Uncharacterized protein (SYNCRIP) in Gallus gallus

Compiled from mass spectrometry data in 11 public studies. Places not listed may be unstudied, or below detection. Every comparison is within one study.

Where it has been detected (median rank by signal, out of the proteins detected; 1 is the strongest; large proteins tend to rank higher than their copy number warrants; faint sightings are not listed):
- bursa of Fabricius (Gallus gallus with Reticuloendotheliosis virus)	rank 87 of 5600 (1 study)
- midbrain	rank 160 of 5800 (1 study)
- DT40 cells	rank 170 of 5100 (2 studies, 110 to 230)
- chondrogenic micromass culture	rank 240 of 5900 (1 study)
- embryonic fibroblasts	rank 280 of 2300 (1 study)
- brain	rank 1000 of 6300 (1 study)
- breast muscle	rank 480 of 1300 (1 study)
- skeletal muscle	rank 520 of 1000 (1 study)
- liver	rank 960 of 3300 (2 studies, 670 to 1200)

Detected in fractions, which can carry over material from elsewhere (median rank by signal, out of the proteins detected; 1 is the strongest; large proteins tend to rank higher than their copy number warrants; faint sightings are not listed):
- DT40 cells, chromatin	rank 440 of 4200 (1 study)

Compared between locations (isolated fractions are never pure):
- migrasomes (collagen) vs cell body [Gallus gallus embryo cells]: 1.8x lower (n=3)
- migrasomes (trypsin) vs cell body [Gallus gallus embryo cells]: 1.9x lower (n=2)